**Homo sapiens COPB2 – Coatomer subunit beta' (entries 1 to 245 of 1228)**

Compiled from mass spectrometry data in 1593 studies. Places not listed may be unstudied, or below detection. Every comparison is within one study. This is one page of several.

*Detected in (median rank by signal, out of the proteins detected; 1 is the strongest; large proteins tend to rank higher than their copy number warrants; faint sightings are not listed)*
- osteoblasts: rank 83 of 7100 (1 study)
- NCI-H1568 cells: rank 100 of 7200 (1 study)
- MCF7 and T47D cells: rank 110 of 7400 (1 study)
- TIG-3 cells: rank 120 of 6700 (1 study)
- RERF-LC-KJ cells: rank 84 of 3300 (1 study)
- MRC-5 cells (Homo sapiens with Simian adenovirus Y25 with Severe acute respiratory syndrome coronavirus 2): rank 120 of 5900 (1 study)
- HaCaT cells (Homo sapiens with Human alphaherpesvirus 1): rank 110 of 5800 (1 study)
- mesangial cells: rank 130 of 6800 (1 study)
- iPSC-derived retinal pigment epithelium: rank 130 of 7600 (1 study)
- fibroblasts (Homo sapiens with Murine respirovirus): rank 140 of 7300 (1 study)
- kidney tubular epithelial cells: rank 180 of 9200 (1 study)
- renal proximal tubular epithelial cells: rank 160 of 7500 (1 study)
- MCF7-TR cells: rank 110 of 3100 (1 study)
- renal proximal tubular epithelial cells (Homo sapiens with BK polyomavirus): rank 170 of 7500 (1 study)
- internal thoracic artery endothelial cells: rank 110 of 3000 (1 study)
- SNU-C5 cells (Homo sapiens with Escherichia coli): rank 190 of 9100 (1 study)
- low-grade serous ovarian cancer cells: rank 120 of 3400 (1 study)
- SNU-C5 cells: rank 180 of 8000 (1 study)
- NCI-H929 cells: rank 190 of 8500 (1 study)
- urothelial cells (Homo sapiens with BK polyomavirus): rank 180 of 7500 (1 study)
- urothelial cells: rank 180 of 7500 (1 study)
- osteosarcoma cells: rank 170 of 7100 (1 study)
- HFFF2 cells (Homo sapiens with Human betaherpesvirus 5): rank 180 of 6800 (1 study)
- cervical squamous cell carcinoma cells: rank 170 of 6300 (1 study)
- KBM-7 cells: rank 190 of 7500 (1 study)
- HFFF2 cells: rank 180 of 6700 (1 study)
- myospheres: rank 110 of 2500 (1 study)
- LM2 cells: rank 200 of 7400 (1 study)
- induced hepatocytes: rank 180 of 5900 (1 study)
- pericytes: rank 190 of 6500 (1 study)
- HCCLM3 cells: rank 180 of 5800 (1 study)
- liver sinusoidal endothelial cells: rank 200 of 6800 (1 study)
- C-28/I2 cells: rank 150 of 3800 (1 study)
- giant cell tumor of bone cells: rank 200 of 7000 (1 study)
- HFFF-TERT fibroblasts (Homo sapiens with Human betaherpesvirus 5): rank 200 of 7000 (2 studies, 170 to 240)
- bladder cancer cell lines: rank 170 of 4900 (1 study)
- HFFF-TERT fibroblasts (Homo sapiens with Vaccinia virus): rank 200 of 6900 (2 studies, 140 to 270)
- OCI-Ly1 cells: rank 220 of 7900 (1 study)
- HFFF-TERT fibroblasts: rank 210 of 6900 (2 studies, 160 to 260)
- U1 cells (Homo sapiens with Human immunodeficiency virus 1): rank 200 of 6400 (1 study)
- NALM-6 cells: rank 230 of 8100 (1 study)
- hepatic stellate cells: rank 210 of 6400 (1 study)
- placenta barrier model: rank 220 of 7000 (1 study)
- meibomian gland carcinoma cells: rank 160 of 3800 (1 study)
- A549-hACE2 cells (Homo sapiens with Severe acute respiratory syndrome coronavirus 2): rank 220 of 6700 (1 study)
- metastatic pancreatic ductal adenocarcinoma tumor: rank 230 of 7000 (1 study)
- retinal pigment epithelium: rank 230 of 7100 (1 study)
- Huh7 cells (Homo sapiens with MERS coronavirus): rank 230 of 6900 (1 study)
- PSN1 cells: rank 260 of 8900 (1 study)
- hTERT RPE-1 cells: rank 240 of 7100 (3 studies, 140 to 520)
- A549-hACE2 cells: rank 230 of 6700 (1 study)
- GSC456 glioblastoma stem cells: rank 240 of 7000 (1 study)
- cancer-associated fibroblasts: rank 230 of 6700 (2 studies, 170 to 300)
- SCaBER cells: rank 210 of 5400 (1 study)
- TEX cells: rank 240 of 6800 (1 study)
- KM12L4a cells: rank 220 of 5600 (1 study)
- LS1034 cells: rank 260 of 7900 (1 study)
- Tig120 fibroblasts: rank 180 of 3500 (1 study)
- pericytes (Homo sapiens with Human immunodeficiency virus 1 with Severe acute respiratory syndrome coronavirus 2): rank 240 of 6500 (1 study)
- iPSC-derived neural cells: rank 280 of 8300 (1 study)
- cultured cancer cells: rank 280 of 8300 (1 study)
- iPSC-derived astrocytes (Homo sapiens with JC polyomavirus): rank 260 of 7600 (1 study)
- cartilage chondrocytes: rank 170 of 3100 (1 study)
- SaOS-2 cells: rank 260 of 7000 (1 study)
- iPSC-derived neuronal cells: rank 270 of 7600 (1 study)
- urothelial tumoroids: rank 190 of 3800 (1 study)
- pancreatic neuroendocrine neoplasm: rank 260 of 7000 (1 study)
- prostate cancer organoids: rank 260 of 7100 (1 study)
- pancreatic tumor epithelium: rank 180 of 3200 (1 study)
- fibroblasts (Homo sapiens with Human betaherpesvirus 5): rank 260 of 6900 (1 study)
- pancreas: rank 220 of 4500 (5 studies, 150 to 380)
- ovarian clear cell carcinoma cells: rank 250 of 6100 (1 study)
- D283 Med cells: rank 320 of 9600 (1 study)
- fibroblasts: rank 240 of 5700 (6 studies, 140 to 580)
- BJ-5ta cells: rank 260 of 6400 (1 study)
- Huh7 cells (Homo sapiens with SARS coronavirus): rank 260 of 6500 (1 study)
- bone marrow stromal cells: rank 180 of 2800 (2 studies, 130 to 220)
- pleura: rank 250 of 5500 (1 study)
- WI-38 cells: rank 170 of 2500 (1 study)
- Hs 578T cells: rank 250 of 5600 (2 studies, 160 to 340)
- pericytes (Homo sapiens with Severe acute respiratory syndrome coronavirus 2): rank 270 of 6500 (1 study)
- 1BR3-hTERT cells: rank 300 of 7400 (1 study)
- oocytes: rank 150 of 1900 (1 study)
- SCC13 cells: rank 230 of 4400 (1 study)
- WPMY-1 cells: rank 190 of 3100 (1 study)
- tumor: rank 280 of 6200 (1 study)
- GP2d cells: rank 280 of 6200 (1 study)
- lentoid bodies: rank 330 of 8700 (1 study)
- synovial membrane: rank 300 of 7000 (1 study)
- A549 cells (Homo sapiens with Simian adenovirus Y25 with Severe acute respiratory syndrome coronavirus 2): rank 290 of 6400 (1 study)
- SNU-423 cells: rank 290 of 6600 (1 study)
- Hep3B2.1-7 cells: rank 300 of 6600 (1 study)
- dermal microvascular endothelial cells: rank 300 of 6700 (2 studies, 92 to 500)
- CD4+CCR6+ T cells: rank 260 of 5000 (1 study)
- mesenchymal stem cells: rank 250 of 4800 (4 studies, 55 to 370)
- cholangiocytes: rank 320 of 7500 (1 study)
- 293T cells (Homo sapiens with Severe acute respiratory syndrome coronavirus 2): rank 320 of 7600 (1 study)
- MDA-MB-231-LM2 cells: rank 280 of 5600 (1 study)
- urothelial tumor cells: rank 230 of 3700 (1 study)
- GAMG cells: rank 310 of 7000 (2 studies, 200 to 420)
- bone marrow mesenchymal stem cells: rank 240 of 4000 (3 studies, 80 to 1200)
- transplanted colon organoids: rank 260 of 4700 (1 study)
- valve interstitial cells: rank 330 of 7600 (1 study)
- brain microvascular endothelial cells: rank 260 of 4900 (5 studies, 200 to 410)
- A-498 cells: rank 280 of 5300 (2 studies, 190 to 360)
- LS180 cells: rank 390 of 11000 (1 study)
- SiHa cells (Homo sapiens with Human papillomavirus type 16): rank 240 of 3900 (1 study)
- honeycomb cyst airway: rank 230 of 3500 (1 study)
- luminal progenitor cells: rank 290 of 5800 (1 study)
- metastatic tumor: rank 180 of 2100 (1 study)
- choroid plexus organoids: rank 310 of 6300 (1 study)
- dental pulp stem cells: rank 260 of 4400 (1 study)
- OKF6/TERT1 cells: rank 250 of 4100 (1 study)
- MRC-5 cells: rank 240 of 3500 (3 studies, 120 to 310)
- Caco-2 cells (Homo sapiens with Severe acute respiratory syndrome coronavirus 2): rank 280 of 5100 (4 studies, 110 to 440)
- fibroblasts (Homo sapiens with human cytomegalovirus): rank 330 of 6600 (1 study)
- HFFF-TERT fibroblasts (Homo sapiens with human cytomegalovirus): rank 300 of 5800 (1 study)
- pancreatic duct-like organoids: rank 290 of 5200 (2 studies, 200 to 380)
- Purkinje cells: rank 240 of 3400 (1 study)
- BT-549 cells: rank 310 of 5900 (4 studies, 180 to 700)
- OV81.2 cells: rank 340 of 7200 (1 study)
- ABC-1 cells: rank 230 of 3300 (1 study)
- HPNE cells: rank 290 of 4900 (1 study)
- DKFZ-BT66 cells: rank 310 of 5700 (1 study)
- cardiac endothelial cells: rank 380 of 8400 (1 study)
- brain endothelial cells: rank 380 of 8500 (1 study)
- pancreatic islets: rank 280 of 4700 (3 studies, 230 to 310)
- peripheral blood mononuclear cells: rank 320 of 5900 (5 studies, 180 to 1900)
- TT cells: rank 380 of 8100 (1 study)
- WM239A cells: rank 350 of 7200 (1 study)
- gastric tumor tissue: rank 160 of 1500 (1 study)
- SW1463 cells: rank 390 of 8600 (1 study)
- aortic endothelial cells: rank 330 of 6100 (2 studies, 260 to 400)
- lymphoblastoid cells: rank 250 of 3600 (2 studies)
- bone marrow stromal stem cells: rank 260 of 3700 (1 study)
- liver endothelial cells: rank 390 of 8400 (1 study)
- colon goblet cells: rank 350 of 6800 (1 study)
- trophectoderm stem cells: rank 230 of 3000 (1 study)
- cancer cell lines: rank 360 of 6900 (2 studies, 260 to 450)
- exocrine pancreas: rank 320 of 5800 (2 studies, 270 to 380)
- RC-K8 cells: rank 380 of 7800 (1 study)
- stem cell-derived cerebral organoids: rank 320 of 5600 (1 study)
- T47D cells: rank 280 of 4300 (8 studies, middle half 210 to 520)
- blood outgrowth endothelial cells: rank 390 of 8300 (1 study)
- VM-Cub-1 cells: rank 210 of 2400 (1 study)
- lung microvascular endothelial cells: rank 290 of 4600 (1 study)
- maternal-fetal contact region: rank 150 of 1200 (1 study)
- pancreatic tumor: rank 310 of 5100 (4 studies, 270 to 490)
- lung endothelial cells: rank 400 of 8500 (1 study)
- NCI-H838 cells: rank 240 of 3100 (1 study)
- LNCaP AI cells: rank 360 of 6700 (1 study)
- kidney endothelial cells: rank 400 of 8500 (1 study)
- JJN-3 cells: rank 400 of 8400 (1 study)
- SUM159PT cells: rank 330 of 5600 (5 studies, 200 to 760)
- UPMM3 cells: rank 250 of 3200 (1 study)
- A673 cells: rank 340 of 5900 (2 studies, 300 to 380)
- N/TERT keratinocytes: rank 300 of 4700 (1 study)
- UPMM2 cells: rank 240 of 3000 (1 study)
- Patu-T cells: rank 240 of 2800 (1 study)
- bone marrow plasma cells: rank 320 of 4900 (2 studies, 96 to 540)
- Calu-3 cells (Homo sapiens with Severe acute respiratory syndrome coronavirus 2): rank 390 of 7400 (4 studies, 120 to 660)
- HLE-B3 cells: rank 310 of 4600 (1 study)
- Ewing sarcoma cells: rank 390 of 7300 (1 study)
- U251 cells: rank 340 of 5400 (3 studies, 290 to 540)
- proximal tubular epithelial cells: rank 370 of 6400 (1 study)
- BxPC-3 cells: rank 270 of 3300 (3 studies, 270 to 480)
- macrophages: rank 280 of 3600 (2 studies, 250 to 310)
- SW1990 cells: rank 390 of 7000 (1 study)
- endometrial organoids: rank 150 of 1100 (1 study)
- olfactory neuroepithelial cells: rank 260 of 2900 (1 study)
- Panc 10.05 cells: rank 350 of 5500 (1 study)
- HUVEC: rank 370 of 6000 (7 studies, 150 to 610)
- NCI-H292 cells: rank 210 of 2000 (1 study)
- enteroids: rank 380 of 6300 (1 study)
- ovarian tumor: rank 410 of 7300 (3 studies, 400 to 740)
- RT-112 cells: rank 240 of 2600 (2 studies, 140 to 350)
- DKFZ-BT40 cells: rank 360 of 5600 (1 study)
- H226 cells: rank 270 of 3100 (1 study)
- T2 cells: rank 330 of 4700 (1 study)
- testis: rank 300 of 3900 (2 studies, 250 to 350)
- MDA-MB-468 cells: rank 360 of 5600 (5 studies, 200 to 480)
- UM-UC-3 cells: rank 310 of 4100 (2 studies, 240 to 380)
- astrocytes: rank 310 of 4000 (3 studies, 250 to 350)
- cultured breast cell line: rank 410 of 6900 (1 study)
- ovarian carcinoma: rank 320 of 4400 (1 study)
- 1321N1 cells: rank 510 of 11000 (1 study)
- Caco-2 cells: rank 330 of 4500 (7 studies, 110 to 630)
- skeletal muscle myotubes: rank 290 of 3400 (2 studies, 110 to 470)
- SW1710 cells: rank 250 of 2500 (1 study)
- myoblasts (Homo sapiens with Zika virus): rank 280 of 3300 (1 study)
- acute myeloid leukemia cells: rank 320 of 4300 (1 study)
- low-density neutrophils: rank 280 of 3200 (1 study)
- HepAD38 cells: rank 330 of 4400 (1 study)
- lung adenocarcinoma cells: rank 420 of 7100 (2 studies, 350 to 490)
- HFF-1 cells (Homo sapiens with Human betaherpesvirus 5): rank 360 of 5100 (1 study)
- dermal lymphatic endothelial cells: rank 350 of 4600 (1 study)
- skin fibroblasts: rank 320 of 3900 (10 studies, middle half 190 to 450)
- cortical organoids: rank 360 of 4900 (4 studies, 280 to 420)
- Calu-3 cells: rank 440 of 7400 (2 studies, 370 to 520)
- differentiated neural progenitor cells: rank 390 of 5900 (1 study)
- PNT1A cells: rank 380 of 5300 (1 study)
- endothelial cells: rank 270 of 2700 (2 studies, 78 to 460)
- peripheral blood leukemia cells: rank 390 of 5600 (3 studies, 350 to 420)
- sweat: rank 160 of 920 (2 studies)
- NCI-H1975 cells: rank 390 of 5500 (2 studies, 270 to 500)
- epithelium overlying fibroblastic foci: rank 260 of 2500 (1 study)
- Mono-Mac-6 cells: rank 400 of 6000 (1 study)
- MM6 cells: rank 400 of 5900 (1 study)
- endothelial colony forming cells: rank 480 of 8300 (1 study)
- mammary epithelial and breast cancer cell lines: rank 350 of 4300 (1 study)
- colorectal adenoma: rank 390 of 5200 (2 studies, 310 to 460)
- tumor pericytes: rank 400 of 5600 (1 study)
- MEL202 R625G-DEG cells: rank 480 of 7900 (1 study)
- embryoid bodies: rank 460 of 7200 (1 study)
- ARPE-19 cells: rank 440 of 6600 (2 studies, 220 to 650)
- gingival fibroblasts (Homo sapiens with Human alphaherpesvirus 1): rank 390 of 5200 (1 study)
- RMG-1 cells: rank 270 of 2500 (1 study)
- adipose-derived stem cells: rank 300 of 3100 (1 study)
- SKOV3-IP1 cells: rank 430 of 6300 (1 study)
- BT-474 cells: rank 420 of 5800 (4 studies, 150 to 550)
- BT12 cells: rank 260 of 2400 (1 study)
- A549 cells (Homo sapiens with Influenza A virus): rank 460 of 7100 (4 studies, 430 to 620)
- NUGC cells: rank 260 of 2200 (1 study)
- A375 cells: rank 420 of 5800 (15 studies, middle half 320 to 670)
- HL-60 cells: rank 370 of 4600 (6 studies, 180 to 1000)
- circulating osteoprogenitor cells: rank 300 of 2900 (1 study)
- LM3 cells: rank 400 of 5300 (1 study)
- intestinal epithelial cell monolayers: rank 410 of 5500 (1 study)
- Merkel cell carcinoma xenograft tumor (Homo sapiens with Mus musculus): rank 580 of 11000 (1 study)
- myoblasts: rank 290 of 2700 (2 studies, 260 to 320)
- OVSAHO cells: rank 400 of 5000 (1 study)
- Huh7 cells (Homo sapiens with Severe acute respiratory syndrome coronavirus 2): rank 430 of 5900 (2 studies, 350 to 520)
- SD-1 cells: rank 430 of 5700 (1 study)
- 293T cells: rank 410 of 5400 (2 studies, 320 to 500)
- ECRF24 cells: rank 320 of 3300 (1 study)
- foreskin fibroblasts: rank 310 of 3000 (3 studies, 240 to 720)
- midbrain organoids: rank 370 of 4400 (2 studies, 350 to 400)
- SGBS preadipocytes: rank 290 of 2600 (1 study)
- NB1 cells: rank 520 of 8300 (2 studies, 370 to 670)
- AsPC-1 cells: rank 360 of 4000 (3 studies, 310 to 380)
- kidney cortex: rank 320 of 3100 (3 studies, 300 to 540)
- nasal epithelium ALI culture (Homo sapiens with Severe acute respiratory syndrome coronavirus 2): rank 370 of 4300 (1 study)
- KURAMOCHI cells: rank 410 of 5100 (1 study)
- nasal epithelium ALI culture: rank 380 of 4300 (1 study)
- umbilical vein endothelial cells: rank 370 of 4100 (6 studies, 340 to 410)